Human iPSC-derived neurons infected with low-dose herpes simplex virus 1, compared with mock infection after 5 days [1-288 of 577]

Neurons derived from human KOLF2.1J induced pluripotent stem cells by doxycycline-driven NGN2 expression were exposed for two hours to herpes simplex virus 1 (strain F) at a multiplicity of infection of 0.1, or to diluent. Both were harvested five days later. Over several days, even a low starting dose of a lytic herpesvirus can spread through a culture, and the virus suppresses host protein synthesis by degrading host messenger RNAs.

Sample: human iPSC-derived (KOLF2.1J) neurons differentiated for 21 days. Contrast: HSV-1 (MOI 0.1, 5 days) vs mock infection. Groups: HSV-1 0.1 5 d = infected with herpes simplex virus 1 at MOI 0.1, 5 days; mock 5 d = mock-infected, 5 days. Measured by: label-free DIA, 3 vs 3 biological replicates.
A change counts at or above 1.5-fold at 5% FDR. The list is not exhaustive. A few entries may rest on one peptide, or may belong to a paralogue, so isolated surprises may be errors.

Of 7507 proteins tested, 96 were higher and 481 lower in “HSV-1 0.1 5 d” than in “mock 5 d”.

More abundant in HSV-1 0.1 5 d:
gI, Envelope glycoprotein I from Human herpesvirus 1  49×
TK, Thymidine kinase from Human herpesvirus 1  36×
UL42, DNA polymerase processivity factor from Human herpesvirus 1  35×
UL16, Cytoplasmic envelopment protein 2 from Human herpesvirus 1  32×
US2, Protein US2 from Human herpesvirus 1  30×
UL32, Packaging protein UL32 from Human herpesvirus 1  30×
DBP, Major DNA-binding protein from Human herpesvirus 1  29×
NEC1, Nuclear egress protein 1 from Human herpesvirus 1  29×
CVC2, Capsid vertex component 2 from Human herpesvirus 1  26×
UL47, Tegument protein UL47 from Human herpesvirus 1  26×
UL21, Tegument protein UL21 from Human herpesvirus 1  26×
UL52, DNA primase from Human herpesvirus 1  25×
UL46, Tegument protein UL46 from Human herpesvirus 1  25×
TRX2, Triplex capsid protein 2 from Human herpesvirus 1  25×
gM, Envelope glycoprotein M from Human herpesvirus 1  25×
DUT, Deoxyuridine 5'-triphosphate nucleotidohydrolase from Human herpesvirus 1  24×
CVC1, Capsid vertex component 1 from Human herpesvirus 1  24×
MCP, Major capsid protein from Human herpesvirus 1  24×
gD, Envelope glycoprotein D from Human herpesvirus 1  23×
gC, Envelope glycoprotein C from Human herpesvirus 1  23×
UL12, Alkaline nuclease from Human herpesvirus 1  23×
UL26, Capsid scaffolding protein from Human herpesvirus 1  23×
UL37, Inner tegument protein from Human herpesvirus 1  22×
UL36, Large tegument protein deneddylase from Human herpesvirus 1  22×
UL49, Tegument protein VP22 from Human herpesvirus 1  22×
RIR2, Ribonucleoside-diphosphate reductase small subunit from Human herpesvirus 1  22×
RIR1, Ribonucleoside-diphosphate reductase large subunit from Human herpesvirus 1  22×
ICP4, Major viral transcription factor ICP4 from Human herpesvirus 1  21×
ICP22, Transcriptional regulator ICP22 from Human herpesvirus 1  20×
US11, Accessory factor US11 from Human herpesvirus 1  20×
gB, Envelope glycoprotein B from Human herpesvirus 1  20×
UL41, Virion host shutoff protein from Human herpesvirus 1  20×
TRX1, Triplex capsid protein 1 from Human herpesvirus 1  20×
US9, Envelope protein US9 from Human herpesvirus 1  20×
UL45, Envelope protein UL45 from Human herpesvirus 1  19×
UL48, Tegument protein VP16 from Human herpesvirus 1  19×
gE, Envelope glycoprotein E from Human herpesvirus 1  18×
UL9, Replication origin-binding protein from Human herpesvirus 1  18×
NEC2, Nuclear egress protein 2 from Human herpesvirus 1  17×
UL2, Uracil-DNA glycosylase from Human herpesvirus 1  17×
UL51, Tegument protein UL51 from Human herpesvirus 1  17×
ICP0, E3 ubiquitin-protein ligase ICP0 from Human herpesvirus 1  17×
UL56, Protein UL56 from Human herpesvirus 1  17×
gH, Envelope glycoprotein H from Human herpesvirus 1  17×
ORF28, DNA polymerase catalytic subunit from Human herpesvirus 1  16×
gL, Envelope glycoprotein L from Human herpesvirus 1  16×
US3, Serine/threonine-protein kinase US3 from Human herpesvirus 1  16×
UL14, Tegument protein UL14 from Human herpesvirus 1  15×
UL54, mRNA export factor from Human herpesvirus 1  15×
US10, Virion protein US10 from Human herpesvirus 1  11×
UL7, Cytoplasmic envelopment protein 1 from Human herpesvirus 1  9.8×
NUCKS1, Nuclear ubiquitous casein and cyclin-dependent kinase substrate 1 from Homo sapiens  4.2×
HSF1, Heat shock factor protein 1 from Homo sapiens  3.2×
GPRIN2, G protein-regulated inducer of neurite outgrowth 2 from Homo sapiens  3.1×
MARCKSL1, MARCKS-related protein from Homo sapiens  3×
TRAF5, TNF receptor-associated factor 5 from Homo sapiens  2.5×
SYNE3, Nesprin-3 from Homo sapiens  2.4×
DNAH5/DNAH8, Dynein axonemal heavy chain 5 from Homo sapiens  2.4×
BDNF, Neurotrophic factor BDNF precursor form from Homo sapiens  2.1×
ANXA1, Annexin A1 from Homo sapiens  2×
BSDC1, BSD domain-containing protein 1 from Homo sapiens  1.9×
DOHH, Deoxyhypusine hydroxylase from Homo sapiens  1.9×
GATC, Glutamyl-tRNA(Gln) amidotransferase subunit C, mitochondrial from Homo sapiens  1.9×
RPLP1, Large ribosomal subunit protein P1 from Homo sapiens  1.8×
DNAJC5, DnaJ homolog subfamily C member 5 from Homo sapiens  1.8×
MED27, Mediator of RNA polymerase II transcription subunit 27 from Homo sapiens  1.8×
RNF126, E3 ubiquitin-protein ligase RNF126 from Homo sapiens  1.8×
ACBD5, Acyl-CoA-binding domain-containing protein 5 from Homo sapiens  1.8×
EXOSC6, Exosome complex component MTR3 from Homo sapiens  1.8×
DCUN1D3, DCN1-like protein 3 from Homo sapiens  1.7×
PITPNB, Phosphatidylinositol transfer protein beta isoform from Homo sapiens  1.7×
PDF, Peptide deformylase, mitochondrial from Homo sapiens  1.7×
SGTA, Small glutamine-rich tetratricopeptide repeat-containing protein alpha from Homo sapiens  1.7×
WASF2, Actin-binding protein WASF2 from Homo sapiens  1.7×
PEA15, Astrocytic phosphoprotein PEA-15 from Homo sapiens  1.7×
HGH1, Protein HGH1 homolog from Homo sapiens  1.7×
CCNL1, Cyclin-L1 from Homo sapiens  1.7×
SRSF9, Serine/arginine-rich splicing factor 9 from Homo sapiens  1.7×
BCL2L1, Bcl-2-like protein 1 from Homo sapiens  1.6×
LRRC8C, Volume-regulated anion channel subunit LRRC8C from Homo sapiens  1.6×
TMEM260, Protein O-mannosyl-transferase TMEM260 from Homo sapiens  1.6×
EPN1, Epsin-1 from Homo sapiens  1.6×
KRTCAP2, Dolichyl-diphosphooligosaccharide--protein glycosyltransferase subunit KCP2 from Homo sapiens  1.6×
FAH, Fumarylacetoacetase from Homo sapiens  1.6×
UBQLN2, Ubiquilin-2 from Homo sapiens  1.6×
OPTN, Optineurin from Homo sapiens  1.6×
HPCAL4, Hippocalcin-like protein 4 from Homo sapiens  1.6×
UBL7, Ubiquitin-like protein 7 from Homo sapiens  1.6×
ARFIP2, Arfaptin-2 from Homo sapiens  1.6×
RANBP1, Ran-specific GTPase-activating protein from Homo sapiens  1.5×
RPLP0, Large ribosomal subunit protein uL10 from Homo sapiens  1.5×
MVP, Major vault protein from Homo sapiens  1.5×
ACBD6, Acyl-CoA-binding domain-containing protein 6 from Homo sapiens  1.5×
LIN7A, Protein lin-7 homolog A from Homo sapiens  1.5×
NIPSNAP3B/NIPSNAP3A, Protein NipSnap homolog 3B from Homo sapiens  1.5×
SLC16A2, Monocarboxylate transporter 8 from Homo sapiens  1.5×

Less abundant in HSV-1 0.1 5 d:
CRIPT  5.5×
MAP6  4.8×
MAGED1  4.6×
CAST  4.6×
FAU  4.5×
HNRNPA1L2  4.5×
CDV3  4.4×
CDH4  4.4×
SARNP  4.3×
CADM4  4.3×
SREBF2  3.9×
CCDC50  3.9×
MAP2  3.9×
TNKS1BP1  3.9×
TSC22D1  3.9×
SNW1  3.9×
YTHDF2  3.9×
WIPF2  3.8×
YBX1/YBX3/YBX2  3.8×
MAPT  3.7×
C5orf24  3.6×
ZDHHC5  3.6×
CRACD  3.6×
NMNAT2  3.6×
WASHC2A/WASHC2C  3.6×
ZFYVE19  3.5×
FYTTD1  3.5×
FAM13C  3.5×
RIMS4  3.5×
JPT1  3.4×
ASTN1  3.4×
BRINP3  3.3×
SVBP  3.3×
RPAP2  3.3×
NRCAM  3.2×
PRR36  3.2×
EPAS1  3.2×
BTBD8  3.2×
PRRC2C  3.1×
AHDC1  3.1×
GPRIN1  3.1×
EFNB2  3×
MAP4  3×
LMBRD1  3×
SEMA4D  2.9×
HEXIM2  2.9×
TTC39A  2.9×
ADAM11  2.9×
RAMAC  2.9×
BCAM  2.8×
CGGBP1  2.8×
STMN4  2.8×
TFAM  2.8×
JPT2  2.8×
CNTNAP2  2.8×
SUMO4/SUMO2/SUMO3  2.8×
TRIT1  2.8×
CTTN  2.8×
RPS29  2.8×
CHMP1B  2.8×
SESN2/SESN3  2.8×
YBX2  2.7×
TSPYL4  2.7×
NHERF2  2.7×
TRIM27  2.7×
LRRC4B  2.7×
SAMD14  2.7×
PCDHAC2  2.7×
APBB1  2.7×
SMNDC1  2.7×
MTHFD2  2.7×
ELAVL2  2.6×
CCDC124  2.6×
THAP11  2.6×
TMSB10  2.6×
CHTOP  2.6×
PRR3  2.6×
LASP1  2.6×
CDH11  2.6×
SYT4  2.6×
IFRD1  2.6×
KIF1A  2.6×
WBP4  2.6×
NES  2.5×
PCDH9  2.5×
NGDN  2.5×
CEP170B  2.5×
LSM11  2.5×
PRRC2B  2.5×
TMEM59L  2.5×
TMEM132E  2.5×
SH3KBP1  2.5×
SARAF  2.5×
BSN  2.5×
ONECUT2/ONECUT3/ONECUT1  2.5×
NSG2  2.5×
CCDC43  2.5×
TMSB15B/TMSB15A  2.5×
SNPH  2.5×
TCEAL4  2.5×
CDH2  2.4×
PPT1  2.4×
MAPRE1  2.4×
PRRC2A  2.4×
PYM1  2.4×
JAK1  2.4×
PIAS4  2.4×
DNER  2.4×
SLC39A6  2.4×
CTSB  2.4×
CEP170  2.4×
SLC38A2  2.4×
NRXN1  2.4×
NEO1  2.3×
TACC1  2.3×
UTP14A  2.3×
BTF3  2.3×
GRPEL2  2.3×
SPINT2  2.3×
GPRIN3  2.3×
AATF  2.3×
DAPK1  2.3×
CNTNAP5  2.3×
GPT2  2.3×
MAGED4  2.3×
MAP1A  2.3×
MAP7D3  2.3×
CLIP3  2.3×
PQBP1  2.3×
SLAIN2  2.3×
SERBP1  2.3×
LRRTM1  2.2×
NEB/NEBL  2.2×
GRIA1  2.2×
ZDHHC6  2.2×
PLPPR3  2.2×
TACC2  2.2×
NOA1  2.2×
PNMA8B  2.2×
PPP1R9B  2.2×
MAP1B  2.2×
KIF1B  2.2×
C2orf49  2.2×
SIRPB1/SIRPA  2.2×
PHOX2A/PHOX2B  2.2×
ASNS  2.2×
AMFR  2.2×
C11orf98  2.2×
SCD  2.2×
DMTN  2.2×
FAR2  2.1×
APC2  2.1×
AKAP12  2.1×

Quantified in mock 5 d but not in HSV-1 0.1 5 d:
MRPL34  3/3 replicates
PPP1R1A  3/3 replicates
CTSL  3/3 replicates
PCP4  3/3 replicates
LRFN5  3/3 replicates
ISG20L2  3/3 replicates
SORCS3  3/3 replicates
SPAG7  3/3 replicates
NOL7  3/3 replicates
CHCHD1  3/3 replicates
RSL24D1  3/3 replicates
FEZ1  3/3 replicates
CNGA3  3/3 replicates
TMEM130  3/3 replicates
ZNRF1  3/3 replicates
CELF6  3/3 replicates
CDH10  3/3 replicates
MINAR1  3/3 replicates
CWC15  3/3 replicates
SLITRK1  3/3 replicates
SYS1  3/3 replicates
SLC6A15  3/3 replicates
CBX2  3/3 replicates
SYF2  3/3 replicates
CHST15  3/3 replicates
ANKRD46  3/3 replicates
PPP2R2B  3/3 replicates
LRFN4  3/3 replicates
CLK1  3/3 replicates
PNMA8C  3/3 replicates
CACNA1H  3/3 replicates
NELL2  3/3 replicates
TCN2  3/3 replicates
MAD2L1BP  3/3 replicates
NGRN  3/3 replicates
PLEKHB2  3/3 replicates
LRRTM3  3/3 replicates
PNMA8A  3/3 replicates
DSTYK  3/3 replicates

The increases are dominated by HSV-1 proteins from every stage of the replication cycle: immediate-early regulators (ICP4, ICP22), DNA replication and nucleotide-metabolism proteins (thymidine kinase, UL42, the major DNA-binding protein, ribonucleotide reductase) and late capsid, tegument and envelope glycoproteins. The host proteins that fall include neuronal microtubule-associated proteins (MAP2, MAP6, tau) and adhesion molecules such as cadherin-4 and CADM4, consistent with damage to neuronal structure.